# Amino acids and acylcarnitines in fasted wild-type mouse liver

Whole livers were taken from wild-type male mice aged 45–50 days after a 12-hour overnight fast and snap-frozen. Polar metabolites were extracted and measured with a semi-targeted triple-quadrupole LC-MS/MS panel of butyl-derivatised amino acids, amino acid derivatives, carnitine and acylcarnitines. These animals are littermate controls for a mouse model of mitochondrial complex I deficiency.

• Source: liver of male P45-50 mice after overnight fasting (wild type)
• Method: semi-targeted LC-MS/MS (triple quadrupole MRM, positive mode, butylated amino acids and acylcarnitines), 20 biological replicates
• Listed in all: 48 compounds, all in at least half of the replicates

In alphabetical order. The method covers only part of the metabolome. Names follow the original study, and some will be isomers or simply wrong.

• 1-Methylhistidine
• 3-Aminoisobutanoic acid
• 4-Hydroxyproline
• Acetylcarnitine
• Alanine
• Aminoadipic acid
• Arginine
• Asparagine
• Aspartic acid
• beta-Alanine
• Betaine
• CAR 10:0
• CAR 12:0
• CAR 14:0
• CAR 16:0
• CAR 18:0
• CAR 3:0
• CAR 4:0
• CAR 5:0
• CAR 6:0
• CAR 8:0
• Carnitine
• Citrulline
• Creatine
• Cystathionine
• Dimethylglycine
• GABA
• Glutamic acid
• Glutamine
• Glycine
• Histidine
• Isoleucine
• Kynurenine
• Leucine
• Lysine
• Methionine
• N-Acetylaspartic acid
• N-Acetylglutamic acid
• Phenylalanine
• Pipecolic acid
• Proline
• Pyroglutamic acid
• Sarcosine
• Serine
• Threonine
• Tryptophan
• Tyrosine
• Valine

The panel spans free carnitine and acylcarnitines from acetyl (C2) to stearoyl (C18), which reflect fatty acid and branched-chain amino acid oxidation, alongside proteinogenic amino acids and intermediates such as citrulline, cystathionine, sarcosine, dimethylglycine and pipecolic acid. The liver was not perfused, so blood-borne metabolites contribute to the measured levels.